Proteins in conditioned medium of human H1299 lung cancer leader-subpopulation cells (1 to 235 of 1645)

Leader cells are the subpopulation of the H1299 non-small cell lung cancer line found at the front of collectively invading cell groups. They were isolated from the parental population by image-guided photoconversion (SaGA). Adherent cells were rinsed and kept for 48 h in a serum-free defined medium containing insulin, transferrin, selenium, hydrocortisone and other supplements. The medium was then cleared of detached cells and apoptotic bodies and concentrated for proteomics.

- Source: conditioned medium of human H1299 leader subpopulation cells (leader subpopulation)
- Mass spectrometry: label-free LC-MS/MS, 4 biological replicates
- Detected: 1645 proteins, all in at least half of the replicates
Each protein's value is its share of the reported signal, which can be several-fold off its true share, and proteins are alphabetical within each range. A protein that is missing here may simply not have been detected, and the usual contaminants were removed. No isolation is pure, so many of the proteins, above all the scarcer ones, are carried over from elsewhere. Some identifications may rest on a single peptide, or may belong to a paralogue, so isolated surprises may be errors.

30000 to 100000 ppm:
- ACTB – Actin, cytoplasmic 1 [P60709] | known location: cytoplasm and cytoskeleton

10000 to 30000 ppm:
- FN1 – Fibronectin [P02751] | known location: secreted and extracellular space
- GAPDH – Glyceraldehyde-3-phosphate dehydrogenase [P04406] | known location: cytoplasm and cytosol
- HSP90AA1 – Heat shock protein HSP 90-alpha [P07900] | known location: nucleus and cytoplasm
- HSP90AB1 – Heat shock protein HSP 90-beta [P08238] | known location: cytoplasm and melanosome
- PFN1 – Profilin-1 [P07737] | known location: cytoplasm and cytoskeleton
- PPIA – Peptidyl-prolyl cis-trans isomerase A [P62937] | known location: cytoplasm and secreted
- RPS27A/UBA52/UBB/… – Ubiquitin-ribosomal protein eS31 fusion protein [P62979] | known location: cytoplasm and nucleus

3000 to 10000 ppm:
- ACSL5 – Long-chain-fatty-acid--CoA ligase 5 [Q9ULC5] | known location: mitochondrion and endoplasmic reticulum
- ACTA1/ACTC1/ACTG2/… – Actin, alpha skeletal muscle [P68133] | known location: cytoplasm and cytoskeleton
- ALDOA – Fructose-bisphosphate aldolase A [P04075] | known location: cytoplasm and myofibril
- CALM3/CALM2/CALM1 – Calmodulin-3 [P0DP25] | known location: cytoplasm and cytoskeleton
- CCN2 – CCN family member 2 [P29279] | known location: secreted and extracellular space
- CFL1 – Cofilin-1 [P23528] | known location: nucleus and cytoplasm
- CLU – Clusterin [P10909] | known location: secreted and cytoplasm
- EEF1A1/EEF1A1P5 – Elongation factor 1-alpha 1 [P68104] | known location: cytoplasm and nucleus
- EEF2 – Elongation factor 2 [P13639] | known location: cytoplasm and nucleus
- EMILIN1 – EMILIN-1 [Q9Y6C2] | known location: secreted and extracellular space
- ENO1 – Alpha-enolase [P06733] | known location: cytoplasm and cell membrane
- FAM3C – Protein FAM3C [Q92520] | known location: secreted and cytoplasmic vesicle
- GARS1 – Glycine--tRNA ligase [P41250] | known location: cytoplasm and cell projection
- HSPA1B/HSPA1A – Heat shock 70 kDa protein 1B [P0DMV9] | known location: cytoplasm and cytoskeleton
- HSPA6/HSPA7 – Heat shock 70 kDa protein 6 [P17066]
- HSPA8 – Heat shock cognate 71 kDa protein [P11142] | known location: cytoplasm and melanosome
- IGF2 – Insulin-like growth factor 2 [P01344] | known location: secreted
- LDHB – L-lactate dehydrogenase B chain [P07195] | known location: cytoplasm and mitochondrion
- LGALS1 – Galectin-1 [P09382] | known location: secreted and extracellular space
- MT2A/MT1M/MT1E/… – Metallothionein-2 [P02795]
- NME2 – Nucleoside diphosphate kinase B [P22392] | known location: cytoplasm and cell projection
- NPM1 – Nucleophosmin [P06748] | known location: nucleus and nucleolus
- PGK1 – Phosphoglycerate kinase 1 [P00558] | known location: cytoplasm and cytosol
- PKM – Pyruvate kinase PKM [P14618] | known location: cytoplasm and nucleus
- SDC4 – Syndecan-4 [P31431] | known location: membrane and secreted
- SOD1 – Superoxide dismutase [Cu-Zn] [P00441] | known location: cytoplasm and nucleus
- STC1 – Stanniocalcin-1 [P52823] | known location: secreted
- TIMP1 – Metalloproteinase inhibitor 1 [P01033] | known location: secreted
- TIMP2 – Metalloproteinase inhibitor 2 [P16035] | known location: secreted
- TMSB10 – Thymosin beta-10 [P63313] | known location: cytoplasm and cytoskeleton
- TUBA1A/TUBA3D/TUBA3C/… – Tubulin alpha-1A chain [Q71U36] | known location: cytoplasm and cytoskeleton
- TUBB – Tubulin beta chain [P07437] | known location: cytoplasm and cytoskeleton
- TUBB4B/TUBB4A – Tubulin beta-4B chain [P68371] | known location: cytoplasm and cytoskeleton
- TXN – Thioredoxin [P10599] | known location: nucleus and cytoplasm
- UCHL1 – Ubiquitin carboxyl-terminal hydrolase isozyme L1 [P09936] | known location: cytoplasm and endoplasmic reticulum
- VGF – Neurosecretory protein VGF [O15240] | known location: secreted and cytoplasmic vesicle
- VIM – Vimentin [P08670] | known location: cytoplasm and cytoskeleton
- YWHAE – 14-3-3 protein epsilon [P62258] | known location: nucleus and cytoplasm
- YWHAZ – 14-3-3 protein zeta/delta [P63104] | known location: cytoplasm and melanosome

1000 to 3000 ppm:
- ACTG1 – Actin, cytoplasmic 2 [P63261] | known location: cytoplasm and cytoskeleton
- ACTN1 – Alpha-actinin-1 [P12814] | known location: cytoplasm and cytoskeleton
- ACTN4 – Alpha-actinin-4 [O43707] | known location: nucleus and cytoplasm
- AHCY – Adenosylhomocysteinase [P23526] | known location: cytoplasm and melanosome
- ALDOC – Fructose-bisphosphate aldolase C [P09972]
- ANGPTL4 – Angiopoietin-related protein 4 [Q9BY76] | known location: secreted and extracellular space
- ANP32A – Acidic leucine-rich nuclear phosphoprotein 32 family member A [P39687] | known location: nucleus and cytoplasm
- ANXA2/ANXA2P2 – Annexin A2 [P07355] | known location: secreted and extracellular space
- APLP2 – Amyloid beta precursor like protein 2 [Q06481] | known location: cell membrane and nucleus
- APP – Amyloid-beta precursor protein [P05067] | known location: cell membrane and membrane
- ARHGDIA – Rho GDP-dissociation inhibitor 1 [P52565] | known location: cytoplasm
- BOLA2 – BolA-like protein 2 [Q9H3K6] | known location: cytoplasm and nucleus
- CALR – Calreticulin [P27797] | known location: endoplasmic reticulum and cytoplasm
- CAP1 – Adenylyl cyclase-associated protein 1 [Q01518] | known location: cell membrane
- CCDC158 – Coiled-coil domain-containing protein 158 [Q5M9N0]
- CCN1 – CCN family member 1 [O00622] | known location: secreted
- CD44 – CD44 antigen [P16070] | known location: cell membrane and cell projection
- CD9 – CD9 antigen [P21926] | known location: cell membrane and membrane
- CDC37 – Hsp90 co-chaperone Cdc37 [Q16543] | known location: cytoplasm
- CLEC11A – C-type lectin domain family 11 member A [Q9Y240] | known location: cytoplasm and secreted
- CLIC1 – Chloride intracellular channel protein 1 [O00299] | known location: nucleus and cytoplasm
- CLSTN1 – Calsyntenin-1 [O94985] | known location: postsynaptic cell membrane and endoplasmic reticulum
- CNTNAP3/CNTNAP3B – Contactin-associated protein-like 3 [Q9BZ76] | known location: cell membrane and secreted
- COL18A1 – Collagen alpha-1(XVIII) chain [P39060] | known location: secreted and extracellular space
- COTL1 – Coactosin-like protein [Q14019] | known location: cytoplasm and cytoskeleton
- CST3 – Cystatin-C [P01034] | known location: secreted
- CXCL2/CXCL3 – C-X-C motif chemokine 2 [P19875] | known location: secreted
- DAG1 – Dystroglycan 1 [Q14118] | known location: secreted and extracellular space
- DBI – Acyl-CoA-binding protein [P07108] | known location: endoplasmic reticulum and Golgi
- EEF1B2 – Elongation factor 1-beta [P24534]
- EEF1D – Elongation factor 1-delta [P29692] | known location: nucleus
- EEF1G – Elongation factor 1-gamma [P26641]
- EIF5A/EIF5AL1 – Eukaryotic translation initiation factor 5A-1 [P63241] | known location: cytoplasm and nucleus
- EZR – Ezrin [P15311] | known location: apical cell membrane and cell projection
- FABP5 – Fatty acid-binding protein 5 [Q01469] | known location: cytoplasm and nucleus
- FKBP1A – Peptidyl-prolyl cis-trans isomerase FKBP1A [P62942] | known location: cytoplasm and cytosol
- GOLM1 – Golgi membrane protein 1 [Q8NBJ4] | known location: Golgi
- GPC1 – Glypican-1 [P35052] | known location: cell membrane and endosome
- GSN – Gelsolin [P06396] | known location: cytoplasm and cytoskeleton
- GSTP1 – Glutathione S-transferase P [P09211] | known location: cytoplasm and mitochondrion
- H1-2 – Histone H1.2 [P16403] | known location: nucleus and chromosome
- H1-5 – Histone H1.5 [P16401] | known location: nucleus and chromosome
- H2BC11/H2BC17/H2BC3/… – Histone H2B type 1-J [P06899] | known location: nucleus and chromosome
- H3C15/H3-4/H3-3A/… – Histone H3.2 [Q71DI3] | known location: nucleus and chromosome
- H4C1 – Histone H4 [P62805] | known location: nucleus and chromosome
- HMGA1 – High mobility group protein HMG-I/HMG-Y [P17096] | known location: nucleus and chromosome
- HNRNPA1L2/HNRNPA1 – Heterogeneous nuclear ribonucleoprotein A1-like 2 [Q32P51] | known location: nucleus and cytoplasm
- HNRNPA2B1 – Heterogeneous nuclear ribonucleoproteins A2/B1 [P22626] | known location: nucleus and nucleoplasm
- HNRNPK – Heterogeneous nuclear ribonucleoprotein K [P61978] | known location: cytoplasm and nucleus
- HSPA5 – Endoplasmic reticulum chaperone BiP [P11021] | known location: endoplasmic reticulum and melanosome
- HSPB1 – Heat shock protein beta-1 [P04792] | known location: cytoplasm and nucleus
- LDHA – L-lactate dehydrogenase A chain [P00338] | known location: cytoplasm
- LMNA – Prelamin-A/C [P02545] | known location: nucleus and nucleoplasm
- MRRF – Ribosome-recycling factor, mitochondrial [Q96E11] | known location: mitochondrion
- MYH9 – Myosin-9 [P35579] | known location: cytoplasm and cytoskeleton
- NAP1L1 – Nucleosome assembly protein 1-like 1 [P55209] | known location: nucleus and melanosome
- NCL – Nucleolin [P19338] | known location: nucleus and nucleolus
- NME1 – Nucleoside diphosphate kinase A [P15531] | known location: cytoplasm and nucleus
- NUCB1 – Nucleobindin-1 [Q02818] | known location: Golgi and cytoplasm
- PAICS – Bifunctional phosphoribosylaminoimidazole carboxylase/phosphoribosylaminoimidazole succinocarboxamide synthetase [P22234]
- PARK7 – Parkinson disease protein 7 [Q99497] | known location: cell membrane and cytoplasm
- PEBP1 – Phosphatidylethanolamine-binding protein 1 [P30086] | known location: cytoplasm
- PFKM – ATP-dependent 6-phosphofructokinase, muscle type [P08237] | known location: cytoplasm
- PGAM1 – Phosphoglycerate mutase 1 [P18669]
- PLAU – Urokinase-type plasminogen activator [P00749] | known location: secreted
- PLAUR – Urokinase plasminogen activator surface receptor [Q03405] | known location: cell membrane and cell projection
- PPIB – Peptidyl-prolyl cis-trans isomerase B [P23284] | known location: virion and endoplasmic reticulum
- PRDX1 – Peroxiredoxin-1 [Q06830] | known location: cytoplasm and melanosome
- PRDX6 – Peroxiredoxin-6 [P30041] | known location: cytoplasm and lysosome
- PSAP – Prosaposin [P07602] | known location: lysosome and secreted
- PSMA5 – Proteasome subunit alpha type-5 [P28066] | known location: cytoplasm and nucleus
- PTGES3 – Prostaglandin E synthase 3 [Q15185] | known location: cytoplasm
- PTMA – Prothymosin alpha [P06454] | known location: nucleus
- PTMS – Parathymosin [P20962]
- RAB11FIP1 – Rab11 family-interacting protein 1 [Q6WKZ4] | known location: recycling endosome and cytoplasmic vesicle
- RPL10A – Large ribosomal subunit protein uL1 [P62906] | known location: cytoplasm
- RPL12 – Large ribosomal subunit protein uL11 [P30050] | known location: cytoplasm
- RPLP1 – Large ribosomal subunit protein P1 [P05386]
- RPLP2 – Large ribosomal subunit protein P2 [P05387]
- RPS28 – Small ribosomal subunit protein eS28 [P62857] | known location: cytoplasm and cytosol
- RPS3 – Small ribosomal subunit protein uS3 [P23396] | known location: cytoplasm and nucleus
- RSL1D1 – Ribosomal L1 domain-containing protein 1 [O76021] | known location: nucleus and nucleolus
- SCG2 – Secretogranin-2 [P13521] | known location: secreted
- SET/SETSIP – Protein SET [Q01105] | known location: cytoplasm and cytosol
- SPTBN1 – Spectrin beta chain, non-erythrocytic 1 [Q01082] | known location: cytoplasm and cytoskeleton
- SYNGAP1 – Ras/Rap GTPase-activating protein SynGAP [Q96PV0]
- THBS1 – Thrombospondin-1 [P07996] | known location: secreted and cell surface
- TMSB4X – Thymosin beta-4 [P62328] | known location: cytoplasm and cytoskeleton
- TPM3 – Tropomyosin alpha-3 chain [P06753] | known location: cytoplasm and cytoskeleton
- TPM4 – Tropomyosin alpha-4 chain [P67936] | known location: cytoplasm and cytoskeleton
- TPT1 – Translationally-controlled tumor protein [P13693] | known location: cytoplasm
- TRAF3IP1 – TRAF3-interacting protein 1 [Q8TDR0] | known location: cytoplasm and cytoskeleton
- TXNDC17 – Thioredoxin domain-containing protein 17 [Q9BRA2] | known location: cytoplasm
- UBE2V1 – Ubiquitin-conjugating enzyme E2 variant 1 [Q13404] | known location: nucleus
- USP5 – Ubiquitin carboxyl-terminal hydrolase 5 [P45974] | known location: cytoplasm and stress granule
- VCP – Transitional endoplasmic reticulum ATPase [P55072] | known location: cytoplasm and cytosol
- WDR1 – WD repeat-containing protein 1 [O75083] | known location: cytoplasm and cytoskeleton
- YBX1 – Y-box-binding protein 1 [P67809] | known location: cytoplasm and nucleus
- YWHAB – 14-3-3 protein beta/alpha [P31946] | known location: cytoplasm and melanosome
- YWHAG – 14-3-3 protein gamma [P61981] | known location: cytoplasm and cytosol
- YWHAQ – 14-3-3 protein theta [P27348] | known location: cytoplasm

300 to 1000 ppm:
- AHNAK – Neuroblast differentiation-associated protein AHNAK [Q09666] | known location: nucleus
- AHSA1 – Activator of 90 kDa heat shock protein ATPase homolog 1 [O95433] | known location: cytoplasm and cytosol
- AKAP12 – A-kinase anchor protein 12 [Q02952] | known location: cytoplasm and cell cortex
- ATOX1 – Copper transport protein ATOX1 [O00244]
- B2M – Beta-2-microglobulin [P61769] | known location: secreted and cell surface
- BASP1 – Brain acid soluble protein 1 [P80723] | known location: cell membrane and cell projection
- BSG – Basigin [P35613] | known location: melanosome and cell membrane
- CACYBP – Calcyclin-binding protein [Q9HB71] | known location: nucleus and cytoplasm
- CAPZA1 – F-actin-capping protein subunit alpha-1 [P52907] | known location: cytoplasm and cytoskeleton
- CCT3 – T-complex protein 1 subunit gamma [P49368] | known location: cytoplasm
- CCT5 – T-complex protein 1 subunit epsilon [P48643] | known location: cytoplasm and cytoskeleton
- CCT8 – T-complex protein 1 subunit theta [P50990] | known location: cytoplasm and cytoskeleton
- CKB – Creatine kinase B-type [P12277] | known location: cytoplasm and cytosol
- CLTC – Clathrin heavy chain 1 [Q00610] | known location: cytoplasmic vesicle membrane and membrane
- CSTB – Cystatin-B [P04080] | known location: cytoplasm and nucleus
- DES – Desmin [P17661] | known location: cytoplasm and myofibril
- DKK1 – Dickkopf-related protein 1 [O94907] | known location: secreted
- DPYSL2 – Dihydropyrimidinase-related protein 2 [Q16555] | known location: cytoplasm and cytosol
- EGF – Pro-epidermal growth factor [P01133] | known location: membrane
- ERH – Enhancer of rudimentary homolog [P84090] | known location: nucleus
- FASN – Fatty acid synthase [P49327] | known location: cytoplasm and melanosome
- FDPS – Farnesyl pyrophosphate synthase [P14324] | known location: cytoplasm
- FKBP4 – Peptidyl-prolyl cis-trans isomerase FKBP4 [Q02790] | known location: cytoplasm and cytosol
- GAGE2D/GAGE13/GAGE2A/… – G antigen 2D [Q9UEU5]
- GAGE5/GAGE6 – G antigen 5 [Q13069]
- GDI2 – Rab GDP dissociation inhibitor beta [P50395] | known location: cytoplasm and membrane
- GPI – Glucose-6-phosphate isomerase [P06744] | known location: cytoplasm and secreted
- H2AC14/H2AC12/H2AJ/… – Histone H2A type 1-J [Q99878] | known location: nucleus and chromosome
- HLA-C – HLA class I histocompatibility antigen, C alpha chain [P10321] | known location: cell membrane and endoplasmic reticulum
- HMGA2 – High mobility group protein HMGI-C [P52926] | known location: nucleus
- HNRNPC – Heterogeneous nuclear ribonucleoproteins C1/C2 [P07910] | known location: nucleus
- HNRNPD – Heterogeneous nuclear ribonucleoprotein D0 [Q14103] | known location: nucleus and cytoplasm
- HNRNPH1 – Heterogeneous nuclear ribonucleoprotein H [P31943] | known location: nucleus and nucleoplasm
- HNRNPM – Heterogeneous nuclear ribonucleoprotein M [P52272] | known location: nucleus and nucleolus
- HNRNPU – Heterogeneous nuclear ribonucleoprotein U [Q00839] | known location: nucleus and chromosome
- HSP90B1 – Endoplasmin [P14625] | known location: endoplasmic reticulum and sarcoplasmic reticulum lumen
- HSPA4 – Heat shock 70 kDa protein 4 [P34932] | known location: cytoplasm
- HSPD1 – 60 kDa heat shock protein, mitochondrial [P10809] | known location: mitochondrion
- ISG15 – Ubiquitin-like protein ISG15 [P05161] | known location: cytoplasm and secreted
- KIF3B – Kinesin-like protein KIF3B [O15066] | known location: cytoplasm and cytoskeleton
- LOXL2 – Lysyl oxidase homolog 2 [Q9Y4K0] | known location: secreted and extracellular space
- MDH1 – Malate dehydrogenase, cytoplasmic [P40925] | known location: cytoplasm and cytosol
- MDH2 – Malate dehydrogenase, mitochondrial [P40926] | known location: mitochondrion
- MICAL1 – [F-actin]-monooxygenase MICAL1 [Q8TDZ2] | known location: cytoplasm and cytoskeleton
- MYL12A/MYL12B – Myosin regulatory light chain 12A [P19105]
- MYL6 – Myosin light polypeptide 6 [P60660]
- NEDD8 – Ubiquitin-like protein NEDD8 [Q15843] | known location: nucleus
- NPC2 – NPC intracellular cholesterol transporter 2 [P61916] | known location: secreted and endoplasmic reticulum
- NUDC – Nuclear migration protein nudC [Q9Y266] | known location: cytoplasm and cytoskeleton
- PA2G4 – Proliferation-associated protein 2G4 [Q9UQ80] | known location: cytoplasm and nucleus
- PAPOLA – Poly(A) polymerase alpha [P51003] | known location: cytoplasm and nucleus
- PFN3 – Profilin-3 [P60673] | known location: cytoplasm and cytoskeleton
- PLOD1 – Procollagen-lysine,2-oxoglutarate 5-dioxygenase 1 [Q02809] | known location: rough endoplasmic reticulum membrane
- PLTP – Phospholipid transfer protein [P55058] | known location: secreted and nucleus
- PRNP – Major prion protein [P04156] | known location: cell membrane and Golgi
- PSMA1 – Proteasome subunit alpha type-1 [P25786] | known location: cytoplasm and nucleus
- PSMA7 – Proteasome subunit alpha type-7 [O14818] | known location: cytoplasm and nucleus
- QSOX1 – Sulfhydryl oxidase 1 [O00391] | known location: Golgi and secreted
- RAN – GTP-binding nuclear protein Ran [P62826] | known location: nucleus and cytoplasm
- RANBP1 – Ran-specific GTPase-activating protein [P43487]
- RPL17 – Large ribosomal subunit protein uL22 [P18621] | known location: cytoplasm
- RPL4 – Large ribosomal subunit protein uL4 [P36578] | known location: cytoplasm
- RPL7 – Large ribosomal subunit protein uL30 [P18124] | known location: cytoplasm
- RPLP0/RPLP0P6 – Large ribosomal subunit protein uL10 [P05388] | known location: nucleus and cytoplasm
- RPS12 – Small ribosomal subunit protein eS12 [P25398] | known location: cytoplasm and nucleus
- RPS14 – Small ribosomal subunit protein uS11 [P62263] | known location: cytoplasm and nucleus
- RTN4 – Reticulon-4 [Q9NQC3] | known location: endoplasmic reticulum and cell membrane
- S100A11 – Protein S100-A11 [P31949] | known location: cytoplasm and nucleus
- SDF4 – 45 kDa calcium-binding protein [Q9BRK5] | known location: Golgi and cytoplasm
- SEMA3C – Semaphorin-3C [Q99985] | known location: secreted
- SERBP1 – SERPINE1 mRNA-binding protein 1 [Q8NC51] | known location: cytoplasm and nucleus
- SFN – 14-3-3 protein sigma [P31947] | known location: cytoplasm and nucleus
- SRPX – Sushi repeat-containing protein SRPX [P78539] | known location: cell surface
- STIP1 – Stress-induced-phosphoprotein 1 [P31948] | known location: cytoplasm and nucleus
- STMN1 – Stathmin [P16949] | known location: cytoplasm and cytoskeleton
- SUMO4 – Small ubiquitin-related modifier 4 [Q6EEV6]
- SYNCRIP – Heterogeneous nuclear ribonucleoprotein Q [O60506] | known location: cytoplasm and microsome
- TAGLN2 – Transgelin-2 [P37802]
- TBCA – Tubulin-specific chaperone A [O75347] | known location: cytoplasm and cytoskeleton
- TGM2 – Protein-glutamine gamma-glutamyltransferase 2 [P21980] | known location: cytoplasm and cytosol
- TPD52L2 – Tumor protein D54 [O43399]
- TPI1 – Triosephosphate isomerase [P60174] | known location: cytoplasm
- TUBA1C – Tubulin alpha-1C chain [Q9BQE3] | known location: cytoplasm and cytoskeleton
- TUBB8 – Tubulin beta-8 chain [Q3ZCM7] | known location: cytoplasm and cytoskeleton
- UTS2 – Urotensin-2 [O95399] | known location: secreted
- VARS1 – Valine--tRNA ligase [P26640]
- VCL – Vinculin [P18206] | known location: cell membrane and cell junction

Fibronectin is among the most abundant proteins, together with secreted factors such as stanniocalcin-1, IGF2, VGF and TIMP1. Much of the top of the list is cytoplasmic (actins, profilin, glycolytic enzymes, heat shock proteins), which in conditioned medium likely reflects release from cells rather than active secretion.